PC 16:0_18:2

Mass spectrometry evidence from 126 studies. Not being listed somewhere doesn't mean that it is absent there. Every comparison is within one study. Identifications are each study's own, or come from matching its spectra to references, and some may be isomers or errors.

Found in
  blood plasma (Homo sapiens) | 24 studies
  liver (Mus musculus) | 9 studies
  blood plasma (Mus musculus) | 8 studies
  blood serum (Mus musculus) | 6 studies
  heart (Mus musculus) | 4 studies
  blood plasma (Rattus norvegicus) | 4 studies
  feces (Homo sapiens) | 3 studies
  brain (Mus musculus) | 3 studies
  cecal contents (Mus musculus) | 3 studies
  blood serum (Homo sapiens) | 2 studies
  cerebrospinal fluid (Homo sapiens) | 2 studies
  A549 cells (Homo sapiens) | 2 studies
  left ventricle (Homo sapiens) | 2 studies
  MDA-MB-231 cells (Homo sapiens) | 2 studies
  ear skin (Mus musculus) | 2 studies
  feces (Mus musculus) | 2 studies
  skeletal muscle (Mus musculus) | 2 studies
  white adipose tissue (Mus musculus) | 2 studies
  bone marrow-derived macrophages (Mus musculus) | 2 studies
  hippocampus (Mus musculus) | 2 studies
  CD8+ T cells (Mus musculus) | 2 studies
  cerebrum (Mus musculus) | 2 studies
  right ventricle (Ovis aries) | 2 studies
  right ventricle (Rattus norvegicus) | 2 studies
  aerial parts (Arabidopsis thaliana) | 1 study
  shoot (Arabidopsis thaliana) | 1 study
  skeletal muscle (Bos taurus) | 1 study
  MDCK cells (Canis lupus familiaris) | 1 study
  skeletal muscle (Danio rerio) | 1 study
  whole body (Haemonchus contortus) | 1 study
  tongue (Homo sapiens) | 1 study
  liver (Homo sapiens) | 1 study
  dedifferentiated liposarcoma cells (Homo sapiens) | 1 study
  subcutaneous adipose tissue (Homo sapiens) | 1 study
  visceral adipose tissue (Homo sapiens) | 1 study
  bone (Homo sapiens) | 1 study
  fallopian tube epithelial cells (Homo sapiens) | 1 study
  ovarian cancer cells (Homo sapiens) | 1 study
  A549 cells (Homo sapiens with Rickettsia parkeri) | 1 study
  umbilical cord blood plasma (Homo sapiens) | 1 study
  HCT116 spheroids (Homo sapiens) | 1 study
  HT-29 spheroids (Homo sapiens) | 1 study
  urine (Homo sapiens) | 1 study
  aortic valve (Homo sapiens) | 1 study
  U2OS cells (Homo sapiens) | 1 study
  MCF-7 cells (Homo sapiens) | 1 study
  T-47D cells (Homo sapiens) | 1 study
  MIA PaCa-2 cells (Homo sapiens) | 1 study
  PANC-1 cells (Homo sapiens) | 1 study
  temporal cortex (Brodmann area 38) (Homo sapiens) | 1 study
  dorsolateral prefrontal cortex (Homo sapiens) | 1 study
  HT-1080 cells (Homo sapiens) | 1 study
  brain (Mesocricetus auratus) | 1 study
  adrenal gland (Mus musculus) | 1 study
  brown adipose tissue (Mus musculus) | 1 study
  eye (Mus musculus) | 1 study
  kidney (Mus musculus) | 1 study
  small intestine (Mus musculus) | 1 study
  testis (Mus musculus) | 1 study
  cecal contents (Mus musculus with Clostridioides difficile) | 1 study
  skin (Mus musculus) | 1 study
  blood plasma (Mus musculus with Plasmodium chabaudi) | 1 study
  cerebral cortex (Mus musculus) | 1 study
  cerebellum (Mus musculus) | 1 study
  hypothalamus (Mus musculus) | 1 study
  medulla (Mus musculus) | 1 study
  midbrain (Mus musculus) | 1 study
  olfactory bulb (Mus musculus) | 1 study
  pons (Mus musculus) | 1 study
  thalamus (Mus musculus) | 1 study
  basal ganglia (Mus musculus) | 1 study
  cecum (Mus musculus with Escherichia coli) | 1 study
  cecum (Mus musculus) | 1 study
  retina (Mus musculus) | 1 study
  spleen B cells (Mus musculus) | 1 study
  embryonic fibroblasts (Mus musculus) | 1 study
  lung airways (Mus musculus) | 1 study
  isocortex (Mus musculus) | 1 study
  cecal contents (Mus musculus with Eggerthella lenta) | 1 study
  large intestine contents (Mus musculus) | 1 study
  large intestine contents (Mus musculus with Eggerthella lenta) | 1 study
  small intestine contents (Mus musculus) | 1 study
  small intestine contents (Mus musculus with Eggerthella lenta) | 1 study
  colon contents (Mus musculus) | 1 study
  lung (Mus musculus) | 1 study
  lung (Mus musculus with Mycobacterium tuberculosis) | 1 study
  adipose tissue (Mus musculus) | 1 study
  colon mucosa (Mus musculus) | 1 study
  inguinal adipose tissue (Mus musculus) | 1 study
  perigonadal adipose tissue (Mus musculus) | 1 study
  KPC cells (Mus musculus) | 1 study
  stomach contents (Mus musculus) | 1 study
  proximal small intestine contents (Mus musculus) | 1 study
  mid small intestine contents (Mus musculus) | 1 study
  distal small intestine contents (Mus musculus) | 1 study
  bone marrow myeloid cells (Mus musculus) | 1 study
  heart ventricle (Mus musculus) | 1 study
  liver tumor (Mus musculus) | 1 study
  bronchoalveolar lavage fluid (Mus musculus) | 1 study
  gastrocnemius muscle (Mus musculus) | 1 study
  spinal cord (Mus musculus) | 1 study
  cultured cells (Mycoplasma mycoides) | 1 study
  spleen (Myotis lucifugus) | 1 study
  spleen (Myotis lucifugus with Pseudogymnoascus destructans) | 1 study
  white adipose tissue (Myotis lucifugus) | 1 study
  aerial parts (Oryza sativa) | 1 study
  blood serum (Rattus norvegicus) | 1 study
  gastrocnemius muscle (Rattus norvegicus) | 1 study
  heart (Rattus norvegicus) | 1 study
  kidney (Rattus norvegicus) | 1 study
  lung (Rattus norvegicus) | 1 study
  liver (Rattus norvegicus) | 1 study
  brown adipose tissue (Rattus norvegicus) | 1 study
  white adipose tissue (Rattus norvegicus) | 1 study
  aerial parts (Solanum melongena) | 1 study
  optic chiasm (Xenopus laevis) | 1 study
  optic tectum (Xenopus laevis) | 1 study
  feces (microbial community with Homo sapiens) | 1 study

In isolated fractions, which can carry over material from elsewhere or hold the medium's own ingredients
  skeletal muscle, mitochondria (Homo sapiens) | 1 study
  frontal cortex, extracellular vesicles (Homo sapiens) | 1 study
  endothelial cells, extracellular vesicles (Mus musculus) | 1 study
  heart, mitochondria (Mus musculus) | 1 study
  skeletal muscle, mitochondria (Mus musculus) | 1 study
  blood plasma, lipoprotein fractions (Mus musculus) | 1 study
  kidney cortex, mitochondria (Rattus norvegicus) | 1 study

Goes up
  bone marrow-derived macrophages from male C57BL/6J mice; acetylated LDL preload vs untreated: 14× (n=4)
  bone marrow-derived macrophages from male C57BL/6J mice; TLR2 ligand (48 h) vs untreated: 2.2× (n=4)
  bone marrow-derived macrophages from male C57BL/6J mice; TLR3 ligand (48 h) vs untreated: 2.2× (n=4)
  bone marrow-derived macrophages from male C57BL/6J mice; TLR4 ligand (48 h) vs untreated: 2.8× (n=4); this study has 5 more such comparisons
  bone marrow-derived macrophages differentiated in culture from C57BL/6J mice; TLR2 ligand (24 h) vs untreated: 1.5× (n=4)
  bone marrow-derived macrophages differentiated in culture from C57BL/6J mice; TLR4 ligand (24 h) vs untreated: 1.7× (n=4)
  bone marrow-derived macrophages differentiated in culture from C57BL/6J mice; TLR7 ligand (24 h) vs untreated: 1.9× (n=4)
  bone marrow-derived macrophages differentiated in culture from C57BL/6J mice; TLR9 ligand (24 h) vs untreated: 1.7× (n=4); this study has 5 more such comparisons
  bone marrow-derived macrophages from C57BL/6J mice; TLR2 ligand (48 h) vs untreated, wild type: 2× (n=4)
  bone marrow-derived macrophages from C57BL/6J mice; TLR3 ligand (48 h) vs untreated, wild type: 2.1× (n=3)
  bone marrow-derived macrophages from C57BL/6J mice; TLR4 ligand (48 h) vs untreated, wild type: 2.9× (n=4)
  bone marrow-derived macrophages from C57BL/6J mice; TLR2 ligand (48 h) vs untreated, TRIF knockout: 1.8× (n=4); this study has 2 more such comparisons
  bone marrow-derived macrophages from C57BL/6J mice; TLR2 ligand (48 h) vs untreated: 1.8× (n=4)
  bone marrow-derived macrophages from C57BL/6J mice; TLR3 ligand (48 h) vs untreated: 2× (n=4)
  bone marrow-derived macrophages from C57BL/6J mice; TLR4 ligand (48 h) vs untreated: 2.5× (n=4)
  bone marrow-derived macrophages from C57BL/6J mice; TLR7 ligand (48 h) vs untreated: 1.9× (n=4); this study has 2 more such comparisons
  bone marrow-derived macrophages from C57BL/6J mice, wild-type; interferon-beta vs untreated: 1.9× (n=4)
  bone marrow-derived macrophages from C57BL/6J mice, wild-type; TLR3 ligand vs untreated: 2.1× (n=4)
  bone marrow-derived macrophages from C57BL/6J mice, wild-type; TLR4 ligand vs untreated: 2.4× (n=4)
  bone marrow-derived macrophages from C57BL/6J mice, wild-type; TLR4 ligand plus interferon-gamma vs untreated: 2.7× (n=4); this study has 3 more such comparisons
  bone marrow-derived macrophages from mice; LPS plus IFNγ vs untreated: 2.9× (n=4)
  brain of 8-10 week old male C57BL/6J mice; Fads2 knockout vs wild type: 2.6× (n=3)
  ear skin of mice at 10 weeks of age; Spade vs wild type at 10 weeks: 1.8× (n=3)
  eye of 8-10 week old male C57BL/6J mice; Fads2 knockout vs wild type: 1.8× (n=3)
  human HCT 116 colorectal cancer spheroids; cerulenin (IC50, 48 h) vs control: 1.9× (n=5)
  liver of 6-week-old male C57BL/6J mice; Scd1-defective (Scd1 ab-2J) vs wild type: 1.6× (n=5)
  human MCF-7 breast cancer cells; giredestrant (7 days) vs DMSO: 2.1× (n=4)
  human MCF-7 breast cancer cells; giredestrant (14 days) vs DMSO: 2× (n=4)
  human MCF-7 breast cancer cells; giredestrant (1 nM, 7 days) vs DMSO: 1.9× (n=4)
  human MCF-7 breast cancer cells; palbociclib (200 nM, 7 days) vs DMSO: 1.9× (n=4)
  human MCF-7 breast cancer cells; giredestrant plus palbociclib (7 days) vs DMSO: 2.2× (n=4)
  right ventricle heart tissue of near-term fetal and newborn sheep; newborn (day of birth) vs near-term fetus (gestational day 142): 2.1× (n=7)
  skeletal muscle of 8-10 week old male C57BL/6J mice; Fads2 knockout vs wild type: 1.9× (n=3)
  hind leg skeletal muscle of 6-week-old male C57BL/6J mice; Scd1-defective (Scd1 ab-2J) vs wild type: 1.6× (n=5)
  skin of 6-week-old male C57BL/6J mice; Scd1-defective (Scd1 ab-2J) vs wild type: 1.6× (n=5)
  human T-47D breast cancer cells; giredestrant plus palbociclib (7 days) vs DMSO: 2× (n=4)
  testis of 8-10 week old male C57BL/6J mice; Fads2 knockout vs wild type: 6.3× (n=3)

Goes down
  blood plasma of adult human donors; diabetic kidney disease vs healthy control: 1.6× (n=15)
  anterior midshaft tibial cortical bone of human female body donors; skeletonised bone after 219-872 days outdoors vs fresh bone before placement: 18× (n=4)
  activated OT-I CD8+ T cells from mice expanded in culture; phosphoethanolamine (3 days) vs control medium: 1.9× (n=5)
  activated OT-I CD8+ T cells from mice expanded in culture; phosphoethanolamine (5 days) vs control medium: 1.8× (n=5)
  activated splenic naive CD8+ T cells from male C57BL/6J mice, cultured with anti-CD3, anti-CD28 and IL-2 for 24 h; G6pd knockout vs G6pd control: 2.3× (n=3)
  activated splenic CD8+ T cells from mice, cultured 24 h with anti-CD3, anti-CD28 and IL-2; Pgd knockout vs Pgd flox/flox control: 1.5× (n=3)
  caecal contents of adult male colonized germ-free C57BL/6J mice; restraint stress (collected 45 min later) vs naive: 1.9× (n=7)